== Felis catus glutathione transferase (GSTP1) ==

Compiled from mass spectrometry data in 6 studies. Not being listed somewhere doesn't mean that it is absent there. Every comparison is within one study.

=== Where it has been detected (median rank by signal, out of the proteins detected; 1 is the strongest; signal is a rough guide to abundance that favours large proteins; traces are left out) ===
  skeletal muscle: #18 of 2100 (1 study)
  oocytes: #280 of 3200 (1 study)
  heart: #140 of 530 (1 study)
  brain: #240 of 1300 (1 study)
  blood serum: #310 of 1600 (1 study)
  renal medulla: #740 of 2400 (1 study)
  connective tissue: #640 of 1800 (1 study)
  renal cortex: #800 of 2600 (1 study)